**Krt79 (Keratin, type II cytoskeletal 79) in Mus musculus**

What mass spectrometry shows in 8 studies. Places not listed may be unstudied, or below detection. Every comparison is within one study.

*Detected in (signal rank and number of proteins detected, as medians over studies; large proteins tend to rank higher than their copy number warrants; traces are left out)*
* tear fluid — #36 of 1100 (1 study)
* back skin — #160 of 3600 (1 study)
* skin — #230 of 2700 (3 studies, 46 to 490)
* forepaw — #300 of 3500 (1 study)
* ear dermis — #350 of 2000 (1 study)
* back skin dermis — #380 of 1900 (1 study)
* saliva — #1200 of 2700 (1 study)

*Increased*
* kidney of C57BL/6J mice | 4 weeks vs 1 week of age | 3.5-fold (n=10)

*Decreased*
* back skin of adult mice | imiquimod with vehicle gel vs vehicle gel only | 2.8-fold (n=6)